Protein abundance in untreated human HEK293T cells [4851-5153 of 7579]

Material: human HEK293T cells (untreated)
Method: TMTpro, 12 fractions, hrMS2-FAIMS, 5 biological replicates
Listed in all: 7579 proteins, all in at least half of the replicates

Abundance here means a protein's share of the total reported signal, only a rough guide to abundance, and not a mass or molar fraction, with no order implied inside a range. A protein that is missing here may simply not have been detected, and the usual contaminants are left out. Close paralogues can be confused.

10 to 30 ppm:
Gene,Protein
ABCA13,ATP-binding cassette sub-family A member 13
ABCB1,ATP-dependent translocase ABCB1
ABCB10,"ATP-binding cassette sub-family B member 10, mitochondrial"
ABCC4,ATP-binding cassette sub-family C member 4
ABHD14B,Putative protein-lysine deacylase ABHD14B
ABITRAM,Protein Abitram
ABL1,Tyrosine-protein kinase ABL1
ABL2,Tyrosine-protein kinase ABL2
ACAA1,"3-ketoacyl-CoA thiolase, peroxisomal"
ACSS1,"Acetyl-coenzyme A synthetase 2-like, mitochondrial"
ACTR6,Actin-related protein 6
ADAT3,Probable inactive tRNA-specific adenosine deaminase-like protein 3
AKAP10,"A-kinase anchor protein 10, mitochondrial"
ALKBH5,RNA demethylase ALKBH5
ANKRD27,Ankyrin repeat domain-containing protein 27
ANKS1A,Ankyrin repeat and SAM domain-containing protein 1A
AP4E1,AP-4 complex subunit epsilon-1
ARAF,Serine/threonine-protein kinase A-Raf
ARHGAP12,Rho GTPase-activating protein 12
ARHGAP29,Rho GTPase-activating protein 29
ARHGEF26,Rho guanine nucleotide exchange factor 26
ARMC1,Armadillo repeat-containing protein 1
ARPC3,Actin-related protein 2/3 complex subunit 3
ASMTL,Probable bifunctional dTTP/UTP pyrophosphatase/methyltransferase protein
ATP2B4,Plasma membrane calcium-transporting ATPase 4
ATP5MJ,"ATP synthase F(0) complex subunit j, mitochondrial"
AUH,"Methylglutaconyl-CoA hydratase, mitochondrial"
AUP1,Lipid droplet-regulating VLDL assembly factor AUP1
BAG5,BAG family molecular chaperone regulator 5
BCL7B,B-cell CLL/lymphoma 7 protein family member B
BCS1L,Mitochondrial chaperone BCS1
BICRA,BRD4-interacting chromatin-remodeling complex-associated protein
BIN1,Myc box-dependent-interacting protein 1
BIRC2,Baculoviral IAP repeat-containing protein 2
BMI1,Polycomb complex protein BMI-1
BMP2K,BMP-2-inducible protein kinase
BOLA1,BolA-like protein 1
BOLA3,BolA-like protein 3
BPHL,Serine hydrolase BPHL
C2orf68,UPF0561 protein C2orf68
C3,Complement C3
CAAP1,Caspase activity and apoptosis inhibitor 1
CABIN1,Calcineurin-binding protein cabin-1
CAMK4,Calcium/calmodulin-dependent protein kinase type IV
CAMKK1,Calcium/calmodulin-dependent protein kinase kinase 1
CANT1,Soluble calcium-activated nucleotidase 1
CBLB,E3 ubiquitin-protein ligase CBL-B
CCDC186,Coiled-coil domain-containing protein 186
CCDC77,Coiled-coil domain-containing protein 77
CDC25C,M-phase inducer phosphatase 3
CDCA3,Cell division cycle-associated protein 3
CEP57,Centrosomal protein of 57 kDa
CHCHD7,Coiled-coil-helix-coiled-coil-helix domain-containing protein 7
CHD6,Chromodomain-helicase-DNA-binding protein 6
CHDH,"Choline dehydrogenase, mitochondrial"
CIAO1,Probable cytosolic iron-sulfur protein assembly protein CIAO1
CISD2,CDGSH iron-sulfur domain-containing protein 2
CLPTM1,Putative lipid scramblase CLPTM1
CLUAP1,Clusterin-associated protein 1
CMBL,Carboxymethylenebutenolidase homolog
COA3,"Cytochrome c oxidase assembly factor 3 homolog, mitochondrial"
COMMD10,COMM domain-containing protein 10
COMMD4,COMM domain-containing protein 4
COQ7,"NADPH-dependent 3-demethoxyubiquinone 3-hydroxylase, mitochondrial"
COX16,"Cytochrome c oxidase assembly protein COX16 homolog, mitochondrial"
COX5A,"Cytochrome c oxidase subunit 5A, mitochondrial"
CPT1A,"Carnitine O-palmitoyltransferase 1, liver isoform"
CRIP2,Cysteine-rich protein 2
CTU2,Cytoplasmic tRNA 2-thiolation protein 2
DAP,Death-associated protein 1
DAPK1,Death-associated protein kinase 1
DBI,Acyl-CoA-binding protein
DCAF10,DDB1- and CUL4-associated factor 10
DCAF16,DDB1- and CUL4-associated factor 16
DCUN1D5,DCN1-like protein 5
DESI1,Desumoylating isopeptidase 1
DHCR7,7-dehydrocholesterol reductase
DHODH,"Dihydroorotate dehydrogenase (quinone), mitochondrial"
DHRS11,Dehydrogenase/reductase SDR family member 11
DLGAP4,Disks large-associated protein 4
DMXL2,DmX-like protein 2
DOCK9,Dedicator of cytokinesis protein 9
DUSP19,Dual specificity protein phosphatase 19
E4F1,Transcription factor E4F1
ECSIT,"Evolutionarily conserved signaling intermediate in Toll pathway, mitochondrial"
EIF2AK4,eIF-2-alpha kinase GCN2
EIF2B5,Translation initiation factor eIF2B subunit epsilon
ELMOD2,ELMO domain-containing protein 2
EML2,Echinoderm microtubule-associated protein-like 2
EOGT,EGF domain-specific O-linked N-acetylglucosamine transferase
ERICH5,Glutamate-rich protein 5
F11R,Junctional adhesion molecule A
FAHD1,"Oxaloacetate tautomerase FAHD1, mitochondrial"
FAM98C,Protein FAM98C
FBXO38,F-box only protein 38
FEM1B,Protein fem-1 homolog B
FEZ2,Fasciculation and elongation protein zeta-2
FKBP14,Peptidyl-prolyl cis-trans isomerase FKBP14
FLYWCH2,FLYWCH family member 2
FREM2,FRAS1-related extracellular matrix protein 2
FRMD7,FERM domain-containing protein 7
FRYL,Protein furry homolog-like
FSD1,Fibronectin type III and SPRY domain-containing protein 1
GARIN1B,Golgi-associated RAB2 interactor protein 1B
GEN1,Flap endonuclease GEN homolog 1
GFER,FAD-linked sulfhydryl oxidase ALR
GHITM,Growth hormone-inducible transmembrane protein
GLCCI1,Glucocorticoid-induced transcript 1 protein
GLIPR2,Golgi-associated plant pathogenesis-related protein 1
GLT8D1,Glycosyltransferase 8 domain-containing protein 1
GNA11,Guanine nucleotide-binding protein subunit alpha-11
GNAI1,Guanine nucleotide-binding protein G(i) subunit alpha-1
GTPBP2,GTP-binding protein 2
GTPBP6,Putative GTP-binding protein 6
HASPIN,Serine/threonine-protein kinase haspin
HAUS7,HAUS augmin-like complex subunit 7
HIKESHI,Protein Hikeshi
HLX,H2.0-like homeobox protein
HMG20B,SWI/SNF-related matrix-associated actin-dependent regulator of chromatin subfamily E member 1-related
HSCB,Iron-sulfur cluster co-chaperone protein HscB
IAH1,Isoamyl acetate-hydrolyzing esterase 1 homolog
IBA57,"Iron-sulfur cluster assembly factor IBA57, mitochondrial"
ILRUN,Protein ILRUN
INPP4A,Inositol polyphosphate-4-phosphatase type I A
INPP5K,Inositol polyphosphate 5-phosphatase K
JAK1,Tyrosine-protein kinase JAK1
KANK1,KN motif and ankyrin repeat domain-containing protein 1
KANSL1,KAT8 regulatory NSL complex subunit 1
KCTD13,BTB/POZ domain-containing adapter for CUL3-mediated RhoA degradation protein 1
KIAA0319L,Dyslexia-associated protein KIAA0319-like protein
KIAA0513,Uncharacterized protein KIAA0513
KIF17,Kinesin-like protein KIF17
KIF3C,Kinesin-like protein KIF3C
KLC3,Kinesin light chain 3
KLHDC2,Kelch domain-containing protein 2
KRIT1,Krev interaction trapped protein 1
LEMD2,LEM domain-containing protein 2
LGALSL,Galectin-related protein
LNPEP,Leucyl-cystinyl aminopeptidase
LPCAT2,Lysophosphatidylcholine acyltransferase 2
LYPLA1,Acyl-protein thioesterase 1
LYRM2,LYR motif-containing protein 2
MALT1,Mucosa-associated lymphoid tissue lymphoma translocation protein 1
MAP4K3,Mitogen-activated protein kinase kinase kinase kinase 3
MBLAC2,Acyl-coenzyme A thioesterase MBLAC2
MCAT,"Malonyl-CoA-acyl carrier protein transacylase, mitochondrial"
MED13L,Mediator of RNA polymerase II transcription subunit 13-like
MID2,Probable E3 ubiquitin-protein ligase MID2
MMAB,Corrinoid adenosyltransferase MMAB
MRPS25,Small ribosomal subunit protein mS25
MRPS33,Small ribosomal subunit protein mS33
MTHFR,Methylenetetrahydrofolate reductase (NADPH)
MYLK,"Myosin light chain kinase, smooth muscle"
MYO9B,Unconventional myosin-IXb
MZT2B,Mitotic-spindle organizing protein 2B
N4BP2L2,NEDD4-binding protein 2-like 2
NARF,Nuclear prelamin A recognition factor
NCOA1,Nuclear receptor coactivator 1
NCS1,Neuronal calcium sensor 1
NDUFAF3,NADH dehydrogenase [ubiquinone] 1 alpha subcomplex assembly factor 3
NDUFB6,NADH dehydrogenase [ubiquinone] 1 beta subcomplex subunit 6
NDUFS4,"NADH dehydrogenase [ubiquinone] iron-sulfur protein 4, mitochondrial"
NEK2,Serine/threonine-protein kinase Nek2
NFAT5,Nuclear factor of activated T-cells 5
NHSL3,NHS-like protein 3
NOP10,H/ACA ribonucleoprotein complex subunit 3
NOS1AP,Carboxyl-terminal PDZ ligand of neuronal nitric oxide synthase protein
NOTCH1,Neurogenic locus notch homolog protein 1
NUDT16L1,Tudor-interacting repair regulator protein
OTUD3,OTU domain-containing protein 3
P3H3,Prolyl 3-hydroxylase 3
PACSIN3,Protein kinase C and casein kinase substrate in neurons protein 3
PALD1,Paladin
PANK3,Pantothenate kinase 3
PATZ1,"POZ-, AT hook-, and zinc finger-containing protein 1"
PAWR,PRKC apoptosis WT1 regulator protein
PCCB,"Propionyl-CoA carboxylase beta chain, mitochondrial"
PDSS2,All trans-polyprenyl-diphosphate synthase PDSS2
PEA15,Astrocytic phosphoprotein PEA-15
PECR,Peroxisomal trans-2-enoyl-CoA reductase
PELI2,E3 ubiquitin-protein ligase pellino homolog 2
PHKB,Phosphorylase b kinase regulatory subunit beta
PHLDB3,Pleckstrin homology-like domain family B member 3
PI4K2A,Phosphatidylinositol 4-kinase type 2-alpha
PIAS3,E3 SUMO-protein ligase PIAS3
PICK1,PRKCA-binding protein
POGK,Pogo transposable element with KRAB domain
POLG2,DNA polymerase subunit gamma-2
POLR2I,DNA-directed RNA polymerase II subunit RPB9
POP4,Ribonuclease P protein subunit p29
POR,NADPH--cytochrome P450 reductase
PPP1R12B,Protein phosphatase 1 regulatory subunit 12B
PPP1R13L,RelA-associated inhibitor
PPP2R2D,Serine/threonine-protein phosphatase 2A 55 kDa regulatory subunit B delta isoform
PPP2R3B,Serine/threonine-protein phosphatase 2A regulatory subunit B'' subunit beta
PPP2R3C,Serine/threonine-protein phosphatase 2A regulatory subunit B'' subunit gamma
PPP2R5A,Serine/threonine-protein phosphatase 2A 56 kDa regulatory subunit alpha isoform
PPP2R5C,Serine/threonine-protein phosphatase 2A 56 kDa regulatory subunit gamma isoform
PPP4R1,Serine/threonine-protein phosphatase 4 regulatory subunit 1
PSMC3IP,Homologous-pairing protein 2 homolog
PTCD1,"Pentatricopeptide repeat-containing protein 1, mitochondrial"
PTPN14,Tyrosine-protein phosphatase non-receptor type 14
PTRH1,Peptidyl-tRNA hydrolase
RAB5A,Ras-related protein Rab-5A
RAD1,Cell cycle checkpoint protein RAD1
RAD54B,DNA repair and recombination protein RAD54B
RAP1B,Ras-related protein Rap-1b-like protein
RBL1,Retinoblastoma-like protein 1
RBMX2,"RNA-binding motif protein, X-linked 2"
REV1,DNA repair protein REV1
RFK,Riboflavin kinase
RMI2,RecQ-mediated genome instability protein 2
RNF114,E3 ubiquitin-protein ligase RNF114
RNF181,E3 ubiquitin-protein ligase RNF181
RNF187,E3 ubiquitin-protein ligase RNF187
RNF7,RING-box protein 2
RNF8,E3 ubiquitin-protein ligase RNF8
RPS27,Small ribosomal subunit protein eS27
SASH1,SAM and SH3 domain-containing protein 1
SCAMP1,Secretory carrier-associated membrane protein 1
SCARB2,Lysosome membrane protein 2
SCLT1,Sodium channel and clathrin linker 1
SEC14L1,SEC14-like protein 1
SEC61A2,Protein transport protein Sec61 subunit alpha isoform 2
SENP7,Sentrin-specific protease 7
SEPTIN10,Septin-10
SGO1,Shugoshin 1
SH3BGRL3,SH3 domain-binding glutamic acid-rich-like protein 3
SHROOM3,Protein Shroom3
SIL1,Nucleotide exchange factor SIL1
SIPA1,Signal-induced proliferation-associated protein 1
SIRT3,"NAD-dependent protein deacetylase sirtuin-3, mitochondrial"
SIRT5,"NAD-dependent protein deacylase sirtuin-5, mitochondrial"
SLC25A14,Brain mitochondrial carrier protein 1
SLC25A19,Mitochondrial thiamine pyrophosphate carrier
SLC35A4,SLC35A4 upstream open reading frame protein
SLC39A6,Zinc transporter ZIP6
SLC4A7,Sodium bicarbonate cotransporter 3
SMCR8,Guanine nucleotide exchange protein SMCR8
SMURF2,E3 ubiquitin-protein ligase SMURF2
SMYD5,Protein-lysine N-trimethyltransferase SMYD5
SORBS1,Sorbin and SH3 domain-containing protein 1
SORT1,Sortilin
SPAG1,Sperm-associated antigen 1
SPTY2D1,Protein SPT2 homolog
SRC,Proto-oncogene tyrosine-protein kinase Src
STARD7,"StAR-related lipid transfer protein 7, mitochondrial"
STK38,Serine/threonine-protein kinase 38
SURF2,Surfeit locus protein 2
SUSD5,Sushi domain-containing protein 5
SYN2,Synapsin-2
TADA2A,Transcriptional adapter 2-alpha
TANC2,Protein TANC2
TANK,TRAF family member-associated NF-kappa-B activator
TAOK2,Serine/threonine-protein kinase TAO2
TAOK3,Serine/threonine-protein kinase TAO3
TARBP1,tRNA (guanosine(18)-2'-O)-methyltransferase TARBP1
TBC1D31,TBC1 domain family member 31
TBPL1,TATA box-binding protein-like 1
TCEAL9,Transcription elongation factor A protein-like 9
TCF4,Transcription factor 4
TET2,Methylcytosine dioxygenase TET2
TGFBRAP1,Transforming growth factor-beta receptor-associated protein 1
TGIF2,Homeobox protein TGIF2
THAP12,52 kDa repressor of the inhibitor of the protein kinase
THG1L,Probable tRNA(His) guanylyltransferase
THNSL1,Threonine synthase-like 1
TIGAR,"Fructose-2,6-bisphosphatase TIGAR"
TMED5,Transmembrane emp24 domain-containing protein 5
TMEM9,Proton-transporting V-type ATPase complex assembly regulator TMEM9
TOM1,Target of Myb1 membrane trafficking protein
TPD52,Tumor protein D52
TPPP3,Tubulin polymerization-promoting protein family member 3
TPST2,Protein-tyrosine sulfotransferase 2
TRIM2,Tripartite motif-containing protein 2
TRIO,Triple functional domain protein
TRNAU1AP,tRNA selenocysteine 1-associated protein 1
TSEN2,tRNA-splicing endonuclease subunit Sen2
TTC33,Tetratricopeptide repeat protein 33
TUB,Tubby protein homolog
UBE2D3,Ubiquitin-conjugating enzyme E2 D3
UNCX,Homeobox protein unc-4 homolog
VAMP7,Vesicle-associated membrane protein 7
VAMP8,Vesicle-associated membrane protein 8
VGLL4,Transcription cofactor vestigial-like protein 4
VHL,von Hippel-Lindau disease tumor suppressor
VPS8,Vacuolar protein sorting-associated protein 8 homolog
WEE1,Wee1-like protein kinase
WIPF1,WAS/WASL-interacting protein family member 1
WRAP53,Telomerase Cajal body protein 1
YIPF4,Protein YIPF4
ZEB2,Zinc finger E-box-binding homeobox 2
ZER1,Protein zer-1 homolog
ZFP64,Zinc finger protein 64
ZNF131,Zinc finger protein 131
ZNF516,Zinc finger protein 516
ZNF629,Zinc finger protein 629
ZNF691,Zinc finger protein 691
ZNHIT2,Zinc finger HIT domain-containing protein 2
ZNHIT3,Zinc finger HIT domain-containing protein 3
ZRANB1,Ubiquitin thioesterase ZRANB1
ZUP1,Zinc finger-containing ubiquitin peptidase 1
ZXDC,Zinc finger protein ZXDC